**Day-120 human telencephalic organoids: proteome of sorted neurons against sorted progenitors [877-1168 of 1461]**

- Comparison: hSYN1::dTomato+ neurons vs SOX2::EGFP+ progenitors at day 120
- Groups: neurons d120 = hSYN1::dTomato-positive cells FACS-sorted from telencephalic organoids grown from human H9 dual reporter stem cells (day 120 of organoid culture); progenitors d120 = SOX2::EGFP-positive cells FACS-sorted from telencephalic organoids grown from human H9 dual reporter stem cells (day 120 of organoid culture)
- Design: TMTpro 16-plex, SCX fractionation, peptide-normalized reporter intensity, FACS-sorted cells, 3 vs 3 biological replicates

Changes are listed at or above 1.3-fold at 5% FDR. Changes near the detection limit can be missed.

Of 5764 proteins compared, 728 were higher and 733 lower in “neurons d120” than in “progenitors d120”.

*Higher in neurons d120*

| symbol | protein id | protein name | factor | replicates agreeing |
| --- | --- | --- | --- | --- |
| CAMK4 | Q16566 | Calcium/calmodulin-dependent protein kinase type IV | 1.4x | 3/3 |
| DPYSL3 | Q14195 | Dihydropyrimidinase-related protein 3 | 1.4x | 3/3 |
| TIMM8A | O60220 | Mitochondrial import inner membrane translocase subunit Tim8 A | 1.4x | 3/3 |
| TSPYL4 | Q9UJ04 | Testis-specific Y-encoded-like protein 4 | 1.4x | 3/3 |
| DYNLL2 | Q96FJ2 | Dynein light chain 2, cytoplasmic | 1.4x | 3/3 |
| ATP5F1D | P30049 | ATP synthase F(1) complex subunit delta, mitochondrial | 1.4x | 3/3 |
| GNE | Q9Y223 | Bifunctional UDP-N-acetylglucosamine 2-epimerase/N-acetylmannosamine kinase | 1.4x | 3/3 |
| COL6A3 | P12111 | Collagen alpha-3(VI) chain | 1.4x | 3/3 |
| PPP2R5E | Q16537 | Serine/threonine-protein phosphatase 2A 56 kDa regulatory subunit epsilon isoform | 1.4x | 3/3 |
| ATP1B1 | P05026 | Sodium/potassium-transporting ATPase subunit beta-1 | 1.4x | 3/3 |
| CDK5 | Q00535 | Cyclin-dependent kinase 5 | 1.4x | 3/3 |
| DLST | P36957 | Dihydrolipoyllysine-residue succinyltransferase component of 2-oxoglutarate dehydrogenase complex, mitochondrial | 1.4x | 3/3 |
| AKR1B1 | P15121 | Aldo-keto reductase family 1 member B1 | 1.4x | 3/3 |
| DMXL2 | Q8TDJ6 | DmX-like protein 2 | 1.4x | 3/3 |
| SLC25A24 | Q6NUK1 | Mitochondrial adenyl nucleotide antiporter SLC25A24 | 1.4x | 3/3 |
| BCL11A | Q9H165 | BCL11 transcription factor A | 1.4x | 3/3 |
| PEX11B | O96011 | Peroxisomal membrane protein 11B | 1.4x | 3/3 |
| OPTN | Q96CV9 | Optineurin | 1.4x | 3/3 |
| PEBP1 | P30086 | Phosphatidylethanolamine-binding protein 1 | 1.4x | 3/3 |
| PNMA2 | Q9UL42 | Paraneoplastic antigen Ma2 | 1.4x | 3/3 |
| ARHGAP23 | Q9P227 | Rho GTPase-activating protein 23 | 1.4x | 3/3 |
| GNS | P15586 | N-acetylglucosamine-6-sulfatase | 1.4x | 3/3 |
| NACAD | O15069 | NAC-alpha domain-containing protein 1 | 1.4x | 3/3 |
| EMX1 | Q04741 | Homeobox protein EMX1 | 1.4x | 3/3 |
| AGPAT1 | Q99943 | 1-acyl-sn-glycerol-3-phosphate acyltransferase alpha | 1.4x | 3/3 |
| DPP6 | P42658 | A-type potassium channel modulatory protein DPP6 | 1.4x | 3/3 |
| PRNP | P04156 | Major prion protein | 1.4x | 3/3 |
| TPPP | O94811 | Tubulin polymerization-promoting protein | 1.4x | 3/3 |
| WDR13 | Q9H1Z4 | WD repeat-containing protein 13 | 1.4x | 3/3 |
| DCX | O43602 | Neuronal migration protein doublecortin | 1.4x | 3/3 |
| TWF2 | Q6IBS0 | Twinfilin-2 | 1.4x | 3/3 |
| TUBB3 | Q13509 | Tubulin beta-3 chain | 1.4x | 3/3 |
| CELF2 | O95319 | CUGBP Elav-like family member 2 | 1.4x | 3/3 |
| ABHD13 | Q7L211 | Protein ABHD13 | 1.4x | 3/3 |
| GPRIN1 | Q7Z2K8 | G protein-regulated inducer of neurite outgrowth 1 | 1.4x | 3/3 |
| DPYSL2 | Q16555 | Dihydropyrimidinase-related protein 2 | 1.4x | 3/3 |
| FYTTD1 | Q96QD9 | UAP56-interacting factor | 1.4x | 3/3 |
| TUSC3 | Q13454 | Dolichyl-diphosphooligosaccharide--protein glycosyltransferase subunit TUSC3 | 1.4x | 3/3 |
| RAB2B | Q8WUD1 | Ras-related protein Rab-2B | 1.4x | 3/3 |
| SLC39A7 | Q92504 | Zinc transporter SLC39A7 | 1.4x | 3/3 |
| PURB | Q96QR8 | Transcriptional regulator protein Pur-beta | 1.4x | 3/3 |
| EARS2 | Q5JPH6 | Nondiscriminating glutamyl-tRNA synthetase EARS2, mitochondrial | 1.4x | 3/3 |
| KDM4B | O94953 | Lysine-specific demethylase 4B | 1.4x | 3/3 |
| RAB2A | P61019 | Ras-related protein Rab-2A | 1.4x | 3/3 |
| CCDC92 | Q53HC0 | Coiled-coil domain-containing protein 92 | 1.4x | 3/3 |
| JMY | Q8N9B5 | Junction-mediating and -regulatory protein | 1.4x | 3/3 |
| ZNF821 | O75541 | Zinc finger protein 821 | 1.4x | 3/3 |
| DNAJB5 | O75953 | DnaJ homolog subfamily B member 5 | 1.4x | 3/3 |
| ATCAY | Q86WG3 | Caytaxin | 1.4x | 3/3 |
| PSAP | P07602 | Prosaposin | 1.4x | 3/3 |
| STAM | Q92783 | Signal transducing adapter molecule 1 | 1.4x | 3/3 |
| TNKS1BP1 | Q9C0C2 | 182 kDa tankyrase-1-binding protein | 1.4x | 3/3 |
| MAP6 | Q96JE9 | Microtubule-associated protein 6 | 1.4x | 3/3 |
| INPP4A | Q96PE3 | Inositol polyphosphate-4-phosphatase type I A | 1.4x | 3/3 |
| CRIP2 | P52943 | Cysteine-rich protein 2 | 1.4x | 3/3 |
| RPS6KA5 | O75582 | Ribosomal protein S6 kinase alpha-5 | 1.4x | 3/3 |
| CLTB | P09497 | Clathrin light chain B | 1.4x | 3/3 |
| CYRIA | Q9H0Q0 | CYFIP-related Rac1 interactor A | 1.4x | 3/3 |
| CCDC177 | Q9NQR7 | Coiled-coil domain-containing protein 177 | 1.4x | 3/3 |
| CAMSAP2 | Q08AD1 | Calmodulin-regulated spectrin-associated protein 2 | 1.4x | 3/3 |
| LAMTOR1 | Q6IAA8 | Ragulator complex protein LAMTOR1 | 1.4x | 3/3 |
| DNAJC5 | Q9H3Z4 | DnaJ homolog subfamily C member 5 | 1.4x | 3/3 |
| MLX | Q9UH92 | Max-like protein X | 1.4x | 3/3 |
| SYNJ1 | O43426 | Synaptojanin-1 | 1.4x | 3/3 |
| OSBP2 | Q969R2 | Oxysterol-binding protein 2 | 1.4x | 3/3 |
| UBE2D1 | P51668 | Ubiquitin-conjugating enzyme E2 D1 | 1.4x | 3/3 |
| ARSA | P15289 | Arylsulfatase A | 1.4x | 3/3 |
| TCF20 | Q9UGU0 | Transcription factor 20 | 1.4x | 3/3 |
| PPP1R18 | Q6NYC8 | Phostensin | 1.4x | 3/3 |
| TMEM106B | Q9NUM4 | Transmembrane protein 106B | 1.4x | 3/3 |
| SRCIN1 | Q9C0H9 | SRC kinase signaling inhibitor 1 | 1.4x | 3/3 |
| SS18L1 | O75177 | Calcium-responsive transactivator | 1.4x | 3/3 |
| RHBDD2 | Q6NTF9 | Rhomboid domain-containing protein 2 | 1.4x | 3/3 |
| NOVA2 | Q9UNW9 | RNA-binding protein Nova-2 | 1.4x | 3/3 |
| LYSMD1 | Q96S90 | LysM and putative peptidoglycan-binding domain-containing protein 1 | 1.4x | 3/3 |
| KBTBD11 | O94819 | Kelch repeat and BTB domain-containing protein 11 | 1.4x | 3/3 |
| KBTBD4 | Q9NVX7 | Kelch repeat and BTB domain-containing protein 4 | 1.4x | 3/3 |
| ZNF428 | Q96B54 | Zinc finger protein 428 | 1.4x | 3/3 |
| FAM76B | Q5HYJ3 | Protein FAM76B | 1.4x | 3/3 |
| UQCR10 | Q9UDW1 | Cytochrome b-c1 complex subunit 9 | 1.4x | 3/3 |
| BORCS5 | Q969J3 | BLOC-1-related complex subunit 5 | 1.4x | 3/3 |
| SCRT2 | Q9NQ03 | Transcriptional repressor scratch 2 | 1.4x | 3/3 |
| TM9SF3 | Q9HD45 | Transmembrane 9 superfamily member 3 | 1.4x | 3/3 |
| DPYSL4 | O14531 | Dihydropyrimidinase-related protein 4 | 1.4x | 3/3 |
| PDXK | O00764 | Pyridoxal kinase | 1.4x | 3/3 |
| BNIP3 | Q12983 | BCL2/adenovirus E1B 19 kDa protein-interacting protein 3 | 1.4x | 3/3 |
| PANX1 | Q96RD7 | Pannexin-1 | 1.4x | 3/3 |
| SLC35E1 | Q96K37 | Solute carrier family 35 member E1 | 1.4x | 3/3 |
| NNT | Q13423 | NAD(P) transhydrogenase, mitochondrial | 1.4x | 3/3 |
| NUCB1 | Q02818 | Nucleobindin-1 | 1.4x | 3/3 |
| CAB39L | Q9H9S4 | Calcium-binding protein 39-like | 1.4x | 3/3 |
| NKRF | O15226 | NF-kappa-B-repressing factor | 1.4x | 3/3 |
| ZCCHC17 | Q9NP64 | Zinc finger CCHC domain-containing protein 17 | 1.4x | 3/3 |
| POLG2 | Q9UHN1 | DNA polymerase subunit gamma-2 | 1.4x | 3/3 |
| FN3K | Q9H479 | Fructosamine-3-kinase | 1.4x | 3/3 |
| SLC25A14 | O95258 | Brain mitochondrial carrier protein 1 | 1.4x | 3/3 |
| ABHD16A | O95870 | Phosphatidylserine lipase ABHD16A | 1.4x | 3/3 |
| MROH1 | Q8NDA8 | Maestro heat-like repeat-containing protein family member 1 | 1.4x | 3/3 |
| RIOX1 | Q9H6W3 | Ribosomal oxygenase 1 | 1.4x | 3/3 |
| SFXN4 | Q6P4A7 | Sideroflexin-4 | 1.4x | 3/3 |
| PLCL2 | Q9UPR0 | Inactive phospholipase C-like protein 2 | 1.4x | 3/3 |
| GGPS1 | O95749 | Geranylgeranyl pyrophosphate synthase | 1.4x | 3/3 |
| AGPAT4 | Q9NRZ5 | 1-acyl-sn-glycerol-3-phosphate acyltransferase delta | 1.4x | 3/3 |
| RAB4B | P61018 | Ras-related protein Rab-4B | 1.4x | 3/3 |
| ATP6V1D | Q9Y5K8 | V-type proton ATPase subunit D | 1.4x | 3/3 |
| GFOD2 | Q3B7J2 | Glucose-fructose oxidoreductase domain-containing protein 2 | 1.4x | 3/3 |
| TRMT10C | Q7L0Y3 | tRNA methyltransferase 10 homolog C | 1.4x | 3/3 |
| TMEM201 | Q5SNT2 | Transmembrane protein 201 | 1.4x | 3/3 |
| GGH | Q92820 | Gamma-glutamyl hydrolase | 1.4x | 3/3 |
| ATP5PF | P18859 | ATP synthase peripheral stalk subunit F6, mitochondrial | 1.4x | 3/3 |
| PNPLA8 | Q9NP80 | Calcium-independent phospholipase A2-gamma | 1.4x | 3/3 |
| GPD1L | Q8N335 | Glycerol-3-phosphate dehydrogenase 1-like protein | 1.4x | 3/3 |
| AKAP9 | Q99996 | A-kinase anchor protein 9 | 1.4x | 3/3 |
| EXOC8 | Q8IYI6 | Exocyst complex component 8 | 1.4x | 3/3 |
| GORASP2 | Q9H8Y8 | Golgi reassembly-stacking protein 2 | 1.4x | 3/3 |
| DNM1L | O00429 | Dynamin-1-like protein | 1.4x | 3/3 |
| TERF2IP | Q9NYB0 | Telomeric repeat-binding factor 2-interacting protein 1 | 1.4x | 3/3 |
| VAPB | O95292 | Vesicle-associated membrane protein-associated protein B/C | 1.4x | 3/3 |
| PPP1R21 | Q6ZMI0 | Protein phosphatase 1 regulatory subunit 21 | 1.4x | 3/3 |
| PTPN1 | P18031 | Tyrosine-protein phosphatase non-receptor type 1 | 1.4x | 3/3 |
| SPIRE1 | Q08AE8 | Protein spire homolog 1 | 1.4x | 3/3 |
| SCAPER | Q9BY12 | S phase cyclin A-associated protein in the endoplasmic reticulum | 1.4x | 3/3 |
| MEX3A | A1L020 | RNA-binding protein MEX3A | 1.4x | 3/3 |
| PRKRA | O75569 | Interferon-inducible double-stranded RNA-dependent protein kinase activator A | 1.4x | 3/3 |
| CHCHD4 | Q8N4Q1 | Mitochondrial intermembrane space import and assembly protein 40 | 1.4x | 3/3 |
| RELCH | Q9P260 | RAB11-binding protein RELCH | 1.4x | 3/3 |
| ANXA2 | P07355 | Annexin A2 | 1.4x | 3/3 |
| WNK2 | Q9Y3S1 | Serine/threonine-protein kinase WNK2 | 1.4x | 3/3 |
| CLASP2 | O75122 | CLIP-associating protein 2 | 1.4x | 3/3 |
| KIAA1549 | Q9HCM3 | UPF0606 protein KIAA1549 | 1.4x | 3/3 |
| RUSF1 | Q96GQ5 | RUS family member 1 | 1.4x | 3/3 |
| GNAZ | P19086 | Guanine nucleotide-binding protein G(z) subunit alpha | 1.4x | 3/3 |
| TMEM43 | Q9BTV4 | Transmembrane protein 43 | 1.4x | 3/3 |
| ABCB8 | Q9NUT2 | Mitochondrial potassium channel ATP-binding subunit | 1.4x | 3/3 |
| ZNF853 | P0CG23 | Zinc finger protein 853 | 1.4x | 3/3 |
| CHCHD6 | Q9BRQ6 | MICOS complex subunit MIC25 | 1.4x | 3/3 |
| MTMR12 | Q9C0I1 | Myotubularin-related protein 12 | 1.4x | 3/3 |
| SLC25A53 | Q5H9E4 | Solute carrier family 25 member 53 | 1.4x | 3/3 |
| NAGLU | P54802 | Alpha-N-acetylglucosaminidase | 1.4x | 3/3 |
| SPIN1 | Q9Y657 | Spindlin-1 | 1.4x | 3/3 |
| CELSR3 | Q9NYQ7 | Cadherin EGF LAG seven-pass G-type receptor 3 | 1.4x | 3/3 |
| IMPA1 | P29218 | Inositol monophosphatase 1 | 1.4x | 3/3 |
| ACSL1 | P33121 | Long-chain-fatty-acid--CoA ligase 1 | 1.4x | 3/3 |
| YBEY | P58557 | Endoribonuclease YbeY | 1.4x | 3/3 |
| DLAT | P10515 | Dihydrolipoyllysine-residue acetyltransferase component of pyruvate dehydrogenase complex, mitochondrial | 1.4x | 3/3 |
| MARK3 | P27448 | MAP/microtubule affinity-regulating kinase 3 | 1.4x | 3/3 |

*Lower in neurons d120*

| symbol | protein id | protein name | factor | replicates agreeing |
| --- | --- | --- | --- | --- |
| NSD2 | O96028 | Histone-lysine N-methyltransferase NSD2 | 1.5x | 3/3 |
| SIPA1L2 | Q9P2F8 | Signal-induced proliferation-associated 1-like protein 2 | 1.5x | 3/3 |
| SCD | O00767 | Stearoyl-CoA desaturase | 1.5x | 3/3 |
| MRE11 | P49959 | Double-strand break repair protein MRE11 | 1.5x | 3/3 |
| NOL3 | O60936 | Nucleolar protein 3 | 1.5x | 3/3 |
| NT5C | Q8TCD5 | 5'(3')-deoxyribonucleotidase, cytosolic type | 1.5x | 3/3 |
| NRAS | P01111 | GTPase NRas | 1.5x | 3/3 |
| ZW10 | O43264 | Centromere/kinetochore protein zw10 homolog | 1.5x | 3/3 |
| KIAA1143 | Q96AT1 | Uncharacterized protein KIAA1143 | 1.5x | 3/3 |
| SH3BGRL | O75368 | Adapter SH3BGRL | 1.5x | 3/3 |
| GSTM1 | P09488 | Glutathione S-transferase Mu 1 | 1.5x | 3/3 |
| QSER1 | Q2KHR3 | Glutamine and serine-rich protein 1 | 1.5x | 3/3 |
| BROX | Q5VW32 | BRO1 domain-containing protein BROX | 1.5x | 3/3 |
| GLDC | P23378 | Glycine dehydrogenase (decarboxylating), mitochondrial | 1.5x | 3/3 |
| MAPKAPK2 | P49137 | MAP kinase-activated protein kinase 2 | 1.5x | 3/3 |
| ZNF672 | Q499Z4 | Zinc finger protein 672 | 1.5x | 3/3 |
| NSMCE4A | Q9NXX6 | Non-structural maintenance of chromosomes element 4 homolog A | 1.5x | 3/3 |
| GATM | P50440 | Glycine amidinotransferase, mitochondrial | 1.5x | 3/3 |
| MAGT1 | Q9H0U3 | Dolichyl-diphosphooligosaccharide--protein glycosyltransferase subunit MAGT1 | 1.5x | 3/3 |
| FAM120A | Q9NZB2 | Constitutive coactivator of PPAR-gamma-like protein 1 | 1.5x | 3/3 |
| RNF114 | Q9Y508 | E3 ubiquitin-protein ligase RNF114 | 1.5x | 3/3 |
| NR2E1 | Q9Y466 | Nuclear receptor subfamily 2 group E member 1 | 1.5x | 3/3 |
| UMPS | P11172 | Uridine 5'-monophosphate synthase | 1.5x | 3/3 |
| PLEKHA7 | Q6IQ23 | Pleckstrin homology domain-containing family A member 7 | 1.5x | 3/3 |
| WDR17 | Q8IZU2 | WD repeat-containing protein 17 | 1.5x | 3/3 |
| NFKB2 | Q00653 | Nuclear factor NF-kappa-B p100 subunit | 1.5x | 3/3 |
| TP53I3 | Q53FA7 | Quinone oxidoreductase PIG3 | 1.5x | 3/3 |
| PTPRZ1 | P23471 | Receptor-type tyrosine-protein phosphatase zeta | 1.5x | 3/3 |
| MSI1 | O43347 | RNA-binding protein Musashi homolog 1 | 1.5x | 3/3 |
| TTI2 | Q6NXR4 | TELO2-interacting protein 2 | 1.5x | 3/3 |
| MTM1 | Q13496 | Myotubularin | 1.5x | 3/3 |
| WBP4 | O75554 | WW domain-binding protein 4 | 1.5x | 3/3 |
| SACS | Q9NZJ4 | Sacsin | 1.5x | 3/3 |
| SAP30 | O75446 | Histone deacetylase complex subunit SAP30 | 1.5x | 3/3 |
| CPNE2 | Q96FN4 | Copine-2 | 1.5x | 3/3 |
| MARCKS | P29966 | Myristoylated alanine-rich C-kinase substrate | 1.5x | 3/3 |
| FKBP5 | Q13451 | Peptidyl-prolyl cis-trans isomerase FKBP5 | 1.5x | 3/3 |
| CNNM3 | Q8NE01 | Metal transporter CNNM3 | 1.5x | 3/3 |
| ADGRG1 | Q9Y653 | Adhesion G-protein coupled receptor G1 | 1.5x | 3/3 |
| TP53BP2 | Q13625 | Apoptosis-stimulating of p53 protein 2 | 1.5x | 3/3 |
| UBXN4 | Q92575 | UBX domain-containing protein 4 | 1.5x | 3/3 |
| ZNF516 | Q92618 | Zinc finger protein 516 | 1.4x | 3/3 |
| ZNF260 | Q3ZCT1 | Zinc finger protein 260 | 1.4x | 3/3 |
| DDX19A | Q9NUU7 | ATP-dependent RNA helicase DDX19A | 1.4x | 3/3 |
| DPP9 | Q86TI2 | Dipeptidyl peptidase 9 | 1.4x | 3/3 |
| SH3BP4 | Q9P0V3 | SH3 domain-binding protein 4 | 1.4x | 3/3 |
| TBL1X | O60907 | F-box-like/WD repeat-containing protein TBL1X | 1.4x | 3/3 |
| APPL2 | Q8NEU8 | DCC-interacting protein 13-beta | 1.4x | 3/3 |
| IDE | P14735 | Insulin-degrading enzyme | 1.4x | 3/3 |
| CUEDC2 | Q9H467 | CUE domain-containing protein 2 | 1.4x | 3/3 |
| ITGA6 | P23229 | Integrin alpha-6 | 1.4x | 3/3 |
| SELENOO | Q9BVL4 | Protein adenylyltransferase SelO, mitochondrial | 1.4x | 3/3 |
| RPA2 | P15927 | Replication protein A 32 kDa subunit | 1.4x | 3/3 |
| MSI2 | Q96DH6 | RNA-binding protein Musashi homolog 2 | 1.4x | 3/3 |
| TBC1D5 | Q92609 | TBC1 domain family member 5 | 1.4x | 3/3 |
| PTGR3 | Q8N4Q0 | Prostaglandin reductase 3 | 1.4x | 3/3 |
| LAMB2 | P55268 | Laminin subunit beta-2 | 1.4x | 3/3 |
| PIK3C2A | O00443 | Phosphatidylinositol 4-phosphate 3-kinase C2 domain-containing subunit alpha | 1.4x | 3/3 |
| GNG10 | P50151 | Guanine nucleotide-binding protein G(I)/G(S)/G(O) subunit gamma-10 | 1.4x | 3/3 |
| ST18 | O60284 | Suppression of tumorigenicity 18 protein | 1.4x | 3/3 |
| TMX1 | Q9H3N1 | Thioredoxin-related transmembrane protein 1 | 1.4x | 3/3 |
| DCXR | Q7Z4W1 | L-xylulose reductase | 1.4x | 3/3 |
| RIDA | P52758 | 2-iminobutanoate/2-iminopropanoate deaminase | 1.4x | 3/3 |
| HDAC9 | Q9UKV0 | Histone deacetylase 9 | 1.4x | 3/3 |
| AP3B1 | O00203 | AP-3 complex subunit beta-1 | 1.4x | 3/3 |
| ATP2B4 | P23634 | Plasma membrane calcium-transporting ATPase 4 | 1.4x | 3/3 |
| CCDC167 | Q9P0B6 | Coiled-coil domain-containing protein 167 | 1.4x | 3/3 |
| CALU | O43852 | Calumenin | 1.4x | 3/3 |
| DDR1 | Q08345 | Epithelial discoidin domain-containing receptor 1 | 1.4x | 3/3 |
| HMGN2 | P05204 | Non-histone chromosomal protein HMG-17 | 1.4x | 3/3 |
| ATPAF1 | Q5TC12 | ATP synthase mitochondrial F1 complex assembly factor 1 | 1.4x | 3/3 |
| STAT2 | P52630 | Signal transducer and activator of transcription 2 | 1.4x | 3/3 |
| RFX3 | P48380 | Transcription factor RFX3 | 1.4x | 3/3 |
| KCTD1 | Q719H9 | BTB/POZ domain-containing protein KCTD1 | 1.4x | 3/3 |
| DARS2 | Q6PI48 | Aspartate--tRNA ligase, mitochondrial | 1.4x | 3/3 |
| GLUL | P15104 | Glutamine synthetase | 1.4x | 3/3 |
| AKT2 | P31751 | RAC-beta serine/threonine-protein kinase | 1.4x | 3/3 |
| CEP135 | Q66GS9 | Centrosomal protein of 135 kDa | 1.4x | 3/3 |
| DCAF16 | Q9NXF7 | DDB1- and CUL4-associated factor 16 | 1.4x | 3/3 |
| C3orf38 | Q5JPI3 | Uncharacterized protein C3orf38 | 1.4x | 3/3 |
| RAB31 | Q13636 | Ras-related protein Rab-31 | 1.4x | 3/3 |
| PGM1 | P36871 | Phosphoglucomutase-1 | 1.4x | 3/3 |
| ZNF644 | Q9H582 | Zinc finger protein 644 | 1.4x | 3/3 |
| TMA7 | Q9Y2S6 | Translation machinery-associated protein 7 | 1.4x | 3/3 |
| KPNA2 | P52292 | Importin subunit alpha-1 | 1.4x | 3/3 |
| NUDT5 | Q9UKK9 | ADP-sugar pyrophosphatase | 1.4x | 3/3 |
| TSC22D4 | Q9Y3Q8 | TSC22 domain family protein 4 | 1.4x | 3/3 |
| DVL2 | O14641 | Segment polarity protein dishevelled homolog DVL-2 | 1.4x | 3/3 |
| NFIC | P08651 | Nuclear factor 1 C-type | 1.4x | 3/3 |
| ZFAND6 | Q6FIF0 | AN1-type zinc finger protein 6 | 1.4x | 3/3 |
| TPMT | P51580 | Thiopurine S-methyltransferase | 1.4x | 3/3 |
| STON2 | Q8WXE9 | Stonin-2 | 1.4x | 3/3 |
| PRKCA | P17252 | Protein kinase C alpha type | 1.4x | 3/3 |
| WDR35 | Q9P2L0 | WD repeat-containing protein 35 | 1.4x | 3/3 |
| FAM114A1 | Q8IWE2 | Protein NOXP20 | 1.4x | 3/3 |
| DERA | Q9Y315 | Deoxyribose-phosphate aldolase | 1.4x | 3/3 |
| NEK9 | Q8TD19 | Serine/threonine-protein kinase Nek9 | 1.4x | 3/3 |
| PRMT9 | Q6P2P2 | Protein arginine N-methyltransferase 9 | 1.4x | 3/3 |
| PROSER1 | Q86XN7 | Proline and serine-rich protein 1 | 1.4x | 3/3 |
| TDP1 | Q9NUW8 | Tyrosyl-DNA phosphodiesterase 1 | 1.4x | 3/3 |
| GKAP1 | Q5VSY0 | G kinase-anchoring protein 1 | 1.4x | 3/3 |
| CDK5RAP2 | Q96SN8 | CDK5 regulatory subunit-associated protein 2 | 1.4x | 3/3 |
| COMMD2 | Q86X83 | COMM domain-containing protein 2 | 1.4x | 3/3 |
| ANKZF1 | Q9H8Y5 | tRNA endonuclease ANKZF1 | 1.4x | 3/3 |
| PSD3 | Q9NYI0 | PH and SEC7 domain-containing protein 3 | 1.4x | 3/3 |
| SZRD1 | Q7Z422 | SUZ RNA-binding domain-containing | 1.4x | 3/3 |
| RPA3 | P35244 | Replication protein A 14 kDa subunit | 1.4x | 3/3 |
| CAD | P27708 | Multifunctional protein CAD | 1.4x | 3/3 |
| VAV2 | P52735 | Guanine nucleotide exchange factor VAV2 | 1.4x | 3/3 |
| FUT11 | Q495W5 | GDP-fucose protein O-fucosyltransferase 4 | 1.4x | 3/3 |
| SOX4 | Q06945 | Transcription factor SOX-4 | 1.4x | 3/3 |
| ZNF189 | O75820 | Zinc finger protein 189 | 1.4x | 3/3 |
| ANXA6 | P08133 | Annexin A6 | 1.4x | 3/3 |
| PDLIM4 | P50479 | PDZ and LIM domain protein 4 | 1.4x | 3/3 |
| NUB1 | Q9Y5A7 | NEDD8 ultimate buster 1 | 1.4x | 3/3 |
| CASP3 | P42574 | Caspase-3 | 1.4x | 3/3 |
| ZHX2 | Q9Y6X8 | Zinc fingers and homeoboxes protein 2 | 1.4x | 3/3 |
| IPO11 | Q9UI26 | Importin-11 | 1.4x | 3/3 |
| RUFY1 | Q96T51 | RUN and FYVE domain-containing protein 1 | 1.4x | 3/3 |
| SELENON | Q9NZV5 | Selenoprotein N | 1.4x | 3/3 |
| NSMCE2 | Q96MF7 | E3 SUMO-protein ligase NSE2 | 1.4x | 3/3 |
| DHX40 | Q8IX18 | Probable ATP-dependent RNA helicase DHX40 | 1.4x | 3/3 |
| ADA | P00813 | Adenosine deaminase | 1.4x | 3/3 |
| RAI14 | Q9P0K7 | Ankycorbin | 1.4x | 3/3 |
| TLK1 | Q9UKI8 | Serine/threonine-protein kinase tousled-like 1 | 1.4x | 3/3 |
| CNTFR | P26992 | Ciliary neurotrophic factor receptor subunit alpha | 1.4x | 3/3 |
| MKRN2 | Q9H000 | E3 ubiquitin-protein ligase makorin-2 | 1.4x | 3/3 |
| HS2ST1 | Q7LGA3 | Heparan sulfate 2-O-sulfotransferase 1 | 1.4x | 3/3 |
| MTR | Q99707 | Methionine synthase | 1.4x | 3/3 |
| PRADC1 | Q9BSG0 | Protease-associated domain-containing protein 1 | 1.4x | 3/3 |
| DIMT1 | Q9UNQ2 | Dimethyladenosine transferase | 1.4x | 3/3 |
| TBC1D15 | Q8TC07 | TBC1 domain family member 15 | 1.4x | 3/3 |
| CRYL1 | Q9Y2S2 | Lambda-crystallin homolog | 1.4x | 3/3 |
| SPTLC1 | O15269 | Serine palmitoyltransferase 1 | 1.4x | 3/3 |
| LAP3 | P28838 | Cytosol aminopeptidase | 1.4x | 3/3 |
| ADNP2 | Q6IQ32 | Activity-dependent neuroprotector homeobox protein 2 | 1.4x | 3/3 |
| IFT122 | Q9HBG6 | Intraflagellar transport protein 122 homolog | 1.4x | 3/3 |
| MAGED2 | Q9UNF1 | Melanoma-associated antigen D2 | 1.4x | 3/3 |
| MZT2B | Q6NZ67 | Mitotic-spindle organizing protein 2B | 1.4x | 3/3 |
| CAND2 | O75155 | Cullin-associated NEDD8-dissociated protein 2 | 1.4x | 3/3 |
| CHD1 | O14646 | Chromodomain-helicase-DNA-binding protein 1 | 1.4x | 3/3 |
| BAZ2B | Q9UIF8 | Bromodomain adjacent to zinc finger domain protein 2B | 1.4x | 3/3 |
| SYNE2 | Q8WXH0 | Nesprin-2 | 1.4x | 3/3 |
| TUBGCP6 | Q96RT7 | Gamma-tubulin complex component 6 | 1.4x | 3/3 |
| ADK | P55263 | Adenosine kinase | 1.4x | 3/3 |
| DNAL1 | Q4LDG9 | Dynein axonemal light chain 1 | 1.4x | 3/3 |